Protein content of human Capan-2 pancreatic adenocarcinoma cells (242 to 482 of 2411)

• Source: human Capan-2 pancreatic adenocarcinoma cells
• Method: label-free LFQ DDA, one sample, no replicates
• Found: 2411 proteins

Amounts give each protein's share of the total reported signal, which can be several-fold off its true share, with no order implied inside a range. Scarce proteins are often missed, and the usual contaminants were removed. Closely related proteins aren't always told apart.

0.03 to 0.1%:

| gene | description |
| --- | --- |
| AARS1 | Alanine--tRNA ligase, cytoplasmic |
| ACAD9 | Complex I assembly factor ACAD9, mitochondrial |
| ACAT1 | Acetyl-CoA acetyltransferase, mitochondrial |
| ACTA1/ACTC1/ACTG2/… | Actin, alpha skeletal muscle |
| ACTR2 | Actin-related protein 2 |
| ACTR3 | Actin-related protein 3 |
| AHSA1 | Activator of 90 kDa heat shock protein ATPase homolog 1 |
| AIMP1 | Aminoacyl tRNA synthase complex-interacting multifunctional protein 1 |
| AKAP12 | A-kinase anchor protein 12 |
| AKR1B1 | Aldo-keto reductase family 1 member B1 |
| ALDH1A3 | Retinaldehyde dehydrogenase 3 |
| ANXA11 | Annexin A11 |
| ANXA4 | Annexin A4 |
| ANXA5 | Annexin A5 |
| APEX1 | DNA repair nuclease/redox regulator APEX1 |
| ARCN1 | Coatomer subunit delta |
| ARHGDIA | Rho GDP-dissociation inhibitor 1 |
| ARPC1B | Actin-related protein 2/3 complex subunit 1B |
| ARPC2 | Actin-related protein 2/3 complex subunit 2 |
| ATP1A1 | Sodium/potassium-transporting ATPase subunit alpha-1 |
| ATP5PO | ATP synthase peripheral stalk subunit OSCP, mitochondrial |
| B2M | Beta-2-microglobulin |
| BLVRB | Flavin reductase (NADPH) |
| CACYBP | Calcyclin-binding protein |
| CALU | Calumenin |
| CAND1 | Cullin-associated NEDD8-dissociated protein 1 |
| CANX | Calnexin |
| CAPN1 | Calpain-1 catalytic subunit |
| CAPN2 | Calpain-2 catalytic subunit |
| CAPNS1 | Calpain small subunit 1 |
| CAPZA1 | F-actin-capping protein subunit alpha-1 |
| CAPZA2 | F-actin-capping protein subunit alpha-2 |
| CAST | Calpastatin |
| CBR1 | Carbonyl reductase [NADPH] 1 |
| CCT4 | T-complex protein 1 subunit delta |
| CCT7 | T-complex protein 1 subunit eta |
| CDC42 | Cell division control protein 42 homolog |
| CDH1 | Cadherin-1 |
| CDK1 | Cyclin-dependent kinase 1 |
| CLIC4 | Chloride intracellular channel protein 4 |
| COPA | Coatomer subunit alpha |
| COPB1 | Coatomer subunit beta |
| COPB2 | Coatomer subunit beta' |
| COPG1 | Coatomer subunit gamma-1 |
| CORO1B | Coronin-1B |
| CRIP1 | Cysteine-rich protein 1 |
| CS | Citrate synthase, mitochondrial |
| CTNNB1 | Catenin beta-1 |
| CTSB | Cathepsin B |
| DARS1 | Aspartate--tRNA ligase, cytoplasmic |
| DDB1 | DNA damage-binding protein 1 |
| DDX17 | Probable ATP-dependent RNA helicase DDX17 |
| DDX3X/DDX3Y | ATP-dependent RNA helicase DDX3X |
| DHX15 | ATP-dependent RNA helicase DHX15 |
| DLD | Dihydrolipoyl dehydrogenase, mitochondrial |
| DPYSL2 | Dihydropyrimidinase-related protein 2 |
| DSP | Desmoplakin |
| ECHS1 | Enoyl-CoA hydratase, mitochondrial |
| EIF2S1 | Eukaryotic translation initiation factor 2 subunit 1 |
| EIF3A | Eukaryotic translation initiation factor 3 subunit A |
| EIF3B | Eukaryotic translation initiation factor 3 subunit B |
| EIF3C/EIF3CL | Eukaryotic translation initiation factor 3 subunit C |
| EIF4B | Eukaryotic translation initiation factor 4B |
| EIF4G1 | Eukaryotic translation initiation factor 4 gamma 1 |
| EIF4H | Eukaryotic translation initiation factor 4H |
| EPCAM | Epithelial cell adhesion molecule |
| EPHX1 | Epoxide hydrolase 1 |
| ERH | Enhancer of rudimentary homolog |
| ETFA | Electron transfer flavoprotein subunit alpha, mitochondrial |
| ETFB | Electron transfer flavoprotein subunit beta |
| FAM3C | Protein FAM3C |
| FHL2 | Four and a half LIM domains protein 2 |
| FKBP1A | Peptidyl-prolyl cis-trans isomerase FKBP1A |
| FKBP3 | Peptidyl-prolyl cis-trans isomerase FKBP3 |
| FUBP1 | Far upstream element-binding protein 1 |
| G6PD | Glucose-6-phosphate 1-dehydrogenase |
| GARS1 | Glycine--tRNA ligase |
| GART | Trifunctional purine biosynthetic protein adenosine-3 |
| GFPT1 | Glutamine--fructose-6-phosphate aminotransferase [isomerizing] 1 |
| GMPS | GMP synthase [glutamine-hydrolyzing] |
| GOT2 | Aspartate aminotransferase, mitochondrial |
| GSN | Gelsolin |
| GSPT1 | Eukaryotic peptide chain release factor GTP-binding subunit ERF3A |
| GSTO1 | Glutathione S-transferase omega-1 |
| GTF2I | General transcription factor II-I |
| H1-2 | Histone H1.2 |
| HADHB | Trifunctional enzyme subunit beta, mitochondrial |
| HLA-A | HLA class I histocompatibility antigen, A alpha chain |
| HMGA1 | High mobility group protein HMG-I/HMG-Y |
| HNRNPA0 | Heterogeneous nuclear ribonucleoprotein A0 |
| HNRNPAB | Heterogeneous nuclear ribonucleoprotein A/B |
| HNRNPH3 | Heterogeneous nuclear ribonucleoprotein H3 |
| HNRNPR | Heterogeneous nuclear ribonucleoprotein R |
| HNRNPUL2 | Heterogeneous nuclear ribonucleoprotein U-like protein 2 |
| IARS1 | Isoleucine--tRNA ligase, cytoplasmic |
| ILF2 | Interleukin enhancer-binding factor 2 |
| ILF3 | Interleukin enhancer-binding factor 3 |
| IMMT | MICOS complex subunit MIC60 |
| IPO5 | Importin-5 |
| IPO7 | Importin-7 |
| ITGAV | Integrin alpha-V |
| ITGB4 | Integrin beta-4 |
| JUP | Junction plakoglobin |
| KARS1 | Lysine--tRNA ligase |
| KHDRBS1 | KH domain-containing, RNA-binding, signal transduction-associated protein 1 |
| KHSRP | Far upstream element-binding protein 2 |
| KIF5B | Kinesin-1 heavy chain |
| KTN1 | Kinectin |
| LAMP1 | Lysosome-associated membrane glycoprotein 1 |
| LASP1 | LIM and SH3 domain protein 1 |
| LGALS3BP | Galectin-3-binding protein |
| LIMA1 | LIM domain and actin-binding protein 1 |
| LTA4H | Leukotriene A-4 hydrolase |
| MANF | Mesencephalic astrocyte-derived neurotrophic factor |
| MAPRE1 | Microtubule-associated protein RP/EB family member 1 |
| MCM4 | DNA replication licensing factor MCM4 |
| MCM6 | DNA replication licensing factor MCM6 |
| MUC1 | Mucin-1 |
| MYH14 | Myosin-14 |
| MYL12A/MYL12B | Myosin regulatory light chain 12A |
| NACA | Nascent polypeptide-associated complex subunit alpha, muscle-specific form |
| NAP1L1 | Nucleosome assembly protein 1-like 1 |
| NASP | Nuclear autoantigenic sperm protein |
| NT5E | 5'-nucleotidase |
| NUDC | Nuclear migration protein nudC |
| NUTF2 | Nuclear transport factor 2 |
| OLA1 | Obg-like ATPase 1 |
| OTUB1 | Ubiquitin thioesterase OTUB1 |
| PARP1 | Poly [ADP-ribose] polymerase 1 |
| PCBP2 | Poly(rC)-binding protein 2 |
| PEBP1 | Phosphatidylethanolamine-binding protein 1 |
| PGLS | 6-phosphogluconolactonase |
| PHB2 | Prohibitin-2 |
| PLIN3 | Perilipin-3 |
| PLS3 | Plastin-3 |
| PPL | Periplakin |
| PPP1CA | Serine/threonine-protein phosphatase PP1-alpha catalytic subunit |
| PPP2R1A | Serine/threonine-protein phosphatase 2A 65 kDa regulatory subunit A alpha isoform |
| PRKCSH | Glucosidase 2 subunit beta |
| PRPF19 | Pre-mRNA-processing factor 19 |
| PSMA3 | Proteasome subunit alpha type-3 |
| PSMA4 | Proteasome subunit alpha type-4 |
| PSMA5 | Proteasome subunit alpha type-5 |
| PSMA6 | Proteasome subunit alpha type-6 |
| PSMA7 | Proteasome subunit alpha type-7 |
| PSMB1 | Proteasome subunit beta type-1 |
| PSMC1 | 26S proteasome regulatory subunit 4 |
| PSMC2 | 26S proteasome regulatory subunit 7 |
| PSMC3 | 26S proteasome regulatory subunit 6A |
| PSMC5 | 26S proteasome regulatory subunit 8 |
| PSMC6 | 26S proteasome regulatory subunit 10B |
| PSMD1 | 26S proteasome non-ATPase regulatory subunit 1 |
| PSMD11 | 26S proteasome non-ATPase regulatory subunit 11 |
| PSME2 | Proteasome activator complex subunit 2 |
| QARS1 | Glutamine--tRNA ligase |
| RAB11B/RAB11A | Ras-related protein Rab-11B |
| RAB7A | Ras-related protein Rab-7a |
| RAC1/RAC3 | Ras-related C3 botulinum toxin substrate 1 |
| RANBP1 | Ran-specific GTPase-activating protein |
| RARS1 | Arginine--tRNA ligase, cytoplasmic |
| RBBP7 | Histone-binding protein RBBP7 |
| RCC1 | Regulator of chromosome condensation |
| RCC2 | Protein RCC2 |
| RHOA | Transforming protein RhoA |
| RNPEP | Aminopeptidase B |
| RPL10 | Large ribosomal subunit protein uL16 |
| RPL11 | Large ribosomal subunit protein uL5 |
| RPL15 | Large ribosomal subunit protein eL15 |
| RPL17 | Large ribosomal subunit protein uL22 |
| RPL18A | Large ribosomal subunit protein eL20 |
| RPL21 | Large ribosomal subunit protein eL21 |
| RPL22 | Large ribosomal subunit protein eL22 |
| RPL23A | Large ribosomal subunit protein uL23 |
| RPL24 | Large ribosomal subunit protein eL24 |
| RPL26L1 | Ribosomal protein uL24-like |
| RPL27A | Large ribosomal subunit protein uL15 |
| RPL31 | Large ribosomal subunit protein eL31 |
| RPL32 | Large ribosomal subunit protein eL32 |
| RPL36 | Large ribosomal subunit protein eL36 |
| RPL8 | Large ribosomal subunit protein uL2 |
| RPL9 | Large ribosomal subunit protein uL6 |
| RPLP1 | Large ribosomal subunit protein P1 |
| RPN2 | Dolichyl-diphosphooligosaccharide--protein glycosyltransferase subunit 2 |
| RPS11 | Small ribosomal subunit protein uS17 |
| RPS13 | Small ribosomal subunit protein uS15 |
| RPS14 | Small ribosomal subunit protein uS11 |
| RPS15A | Small ribosomal subunit protein uS8 |
| RPS16 | Small ribosomal subunit protein uS9 |
| RPS18 | Small ribosomal subunit protein uS13 |
| RPS19 | Small ribosomal subunit protein eS19 |
| RPS2 | Small ribosomal subunit protein uS5 |
| RPS20 | Small ribosomal subunit protein uS10 |
| RPS21 | Small ribosomal subunit protein eS21 |
| RPS25 | Small ribosomal subunit protein eS25 |
| RPS27 | Small ribosomal subunit protein eS27 |
| RPS28 | Small ribosomal subunit protein eS28 |
| RPS5 | Small ribosomal subunit protein uS7 |
| RPS7 | Small ribosomal subunit protein eS7 |
| RRBP1 | Ribosome-binding protein 1 |
| RTN4 | Reticulon-4 |
| RUVBL1 | RuvB-like 1 |
| RUVBL2 | RuvB-like 2 |
| SEPTIN2 | Septin-2 |
| SEPTIN7 | Septin-7 |
| SEPTIN9 | Septin-9 |
| SERBP1 | SERPINE1 mRNA-binding protein 1 |
| SF3B1 | Splicing factor 3B subunit 1 |
| SF3B2 | Splicing factor 3B subunit 2 |
| SF3B3 | Splicing factor 3B subunit 3 |
| SHMT2 | Serine hydroxymethyltransferase, mitochondrial |
| SLC2A1 | Solute carrier family 2, facilitated glucose transporter member 1 |
| SLK | STE20-like serine/threonine-protein kinase |
| SNRPB/SNRPN | Small nuclear ribonucleoprotein-associated proteins B and B' |
| SNRPD2 | Small nuclear ribonucleoprotein Sm D2 |
| SQSTM1 | Sequestosome-1 |
| SRI | Sorcin |
| SRSF1 | Serine/arginine-rich splicing factor 1 |
| SRSF3 | Serine/arginine-rich splicing factor 3 |
| SSB | Lupus La protein |
| STMN1 | Stathmin |
| SUPT16H | FACT complex subunit SPT16 |
| TARS1 | Threonine--tRNA ligase 1, cytoplasmic |
| TBCA | Tubulin-specific chaperone A |
| TES | Testin |
| TFRC | Transferrin receptor protein 1 |
| TJP2 | Tight junction protein 2 |
| TLN1 | Talin-1 |
| TPT1 | Translationally-controlled tumor protein |
| TRIM28 | Transcription intermediary factor 1-beta |
| TTN | Titin |
| TUBA1C | Tubulin alpha-1C chain |
| TUBB2B | Tubulin beta-2B chain |
| TXNDC5 | Thioredoxin domain-containing protein 5 |
| UGDH | UDP-glucose 6-dehydrogenase |
| UPF1 | Regulator of nonsense transcripts 1 |
| UQCRC1 | Cytochrome b-c1 complex subunit 1, mitochondrial |
| VDAC2 | Non-selective voltage-gated ion channel VDAC2 |
| VPS35 | Vacuolar protein sorting-associated protein 35 |
| XPO1 | Exportin-1 |
| YWHAG | 14-3-3 protein gamma |
| YWHAH | 14-3-3 protein eta |